# Adam11, Disintegrin and metalloproteinase domain-containing protein 11, Mus musculus

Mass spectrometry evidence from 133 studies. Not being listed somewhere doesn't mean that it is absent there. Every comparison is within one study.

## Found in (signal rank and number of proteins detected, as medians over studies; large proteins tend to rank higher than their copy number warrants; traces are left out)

dentate gyrus [#980 of 3800 (2 studies, 870 to 1100)]
cerebrospinal fluid [#850 of 2100 (2 studies, 640 to 1100)]
hippocampal CA pyramidal cell layer [#1200 of 3800 (1 study)]
hippocampus [#1400 of 4300 (40 studies, middle half 1200 to 1700)]
thalamus [#2300 of 8800 (1 study)]
cerebral cortex [#1900 of 5600 (12 studies, middle half 1400 to 2200)]
corpus callosum [#1800 of 5100 (2 studies, 1700 to 1900)]
brain [#2000 of 5800 (33 studies, middle half 1700 to 2400)]
cerebellum [#2000 of 5500 (9 studies, middle half 1600 to 2300)]
hypothalamus [#2300 of 6700 (4 studies, 1500 to 3200)]
striatum [#2400 of 6500 (5 studies, 1900 to 2900)]
frontal cortex [#2200 of 5400 (2 studies, 2000 to 2300)]
hippocampal neurons [#2600 of 7300 (2 studies, 1900 to 3300)]
spinal cord [#2300 of 5300 (2 studies, 2200 to 2400)]
motor cortex [#1400 of 2100 (1 study)]
cortex [#2300 of 5400 (2 studies, 2000 to 2700)]
dentate gyrus granule cell layer [#2000 of 3700 (1 study)]
prefrontal cortex [#2700 of 5600 (4 studies, 2100 to 3000)]
nucleus accumbens [#3000 of 5400 (1 study)]
cultured hippocampal neurons [#3000 of 4400 (1 study)]
sciatic nerve [#3800 of 7000 (3 studies, 3700 to 4800)]
dorsal root ganglion [#4100 of 7900 (3 studies, 2400 to 4800)]
cortical neurons [#5200 of 8600 (1 study)]
retina [#5000 of 7300 (1 study)]
kidney [#6000 of 11000 (1 study)]
liver [#6100 of 11000 (1 study)]
thoracic aorta [#5300 of 7900 (1 study)]
primary neurons [#6200 of 9200 (1 study)]

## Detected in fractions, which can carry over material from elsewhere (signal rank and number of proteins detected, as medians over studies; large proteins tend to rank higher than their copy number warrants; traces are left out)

forebrain, integral membranes [#520 of 1900 (1 study)]
brain and spinal cord, myelin [#840 of 4400 (1 study)]
brain, membranes [#850 of 4300 (2 studies, 820 to 880)]
hippocampus, synaptic membranes [#730 of 2900 (1 study)]
hippocampus, synaptosomes [#1000 of 5600 (2 studies, 760 to 1300)]
hippocampus, FACS-sorted mossy fiber synaptosomes [#700 of 2400 (1 study)]
striatum, synaptosomes [#1700 of 7800 (1 study)]
cerebral cortex, synaptosomes [#2000 of 8100 (1 study)]
cerebral cortex, synaptoneurosomes [#2600 of 8600 (1 study)]

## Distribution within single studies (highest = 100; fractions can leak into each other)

brain 100, liver 17, kidney 11
brain 100, liver 21, kidney 21
dorsal spinal cord 100, sciatic nerve 44, dorsal root ganglion 41
hippocampus 100, septum 83, cerebellum 82, frontal cortex 60, down to olfactory bulb 38

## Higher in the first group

aged vs postnatal day 25 [brain of mice]: 2.4× (n=3)
4 weeks vs 1 week of age [brain of C57BL/6J mice]: 3.3× (n=9)

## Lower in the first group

insulin glargine vs vehicle, in Atm knockout [cerebellum of adult mice]: 2× (n=3)
spared nerve injury vs sham surgery, 14 days after [sciatic nerve of 4-week-old male mice]: 1.7× (n=6)

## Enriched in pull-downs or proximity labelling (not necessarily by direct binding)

photosensitizer compound 2 vs control compound [cerebellum homogenates of 5-week-old mice]: 50× (n=3)
Anxa1-Cre APEX2 pull-down vs Cre-negative control, Lrrk2 G2019S vehicle [streptavidin pull-downs of APEX2-biotinylated proteins from the striatum of adult mice with Anxa1-Cre-targeted dopamine axons]: 190× (n=3)

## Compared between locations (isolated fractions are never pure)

isolated brain endothelial cells vs full brain tissue [Mus musculus]: quantified only in Full brain (n=4)
dentate gyrus granule cells vs CA pyramidal cells [Mus musculus]: 2.5× lower (n=2)
dorsal spinal cord vs dorsal root ganglia [Mus musculus]: 2.5× higher (n=6)
kidney vs brain [Mus musculus]: 9.5× lower (n=2)
kidney vs brain [Mus musculus]: 4.7× lower (n=2)
liver vs brain [Mus musculus]: 5.8× lower (n=2)
liver vs brain [Mus musculus]: 4.7× lower (n=2)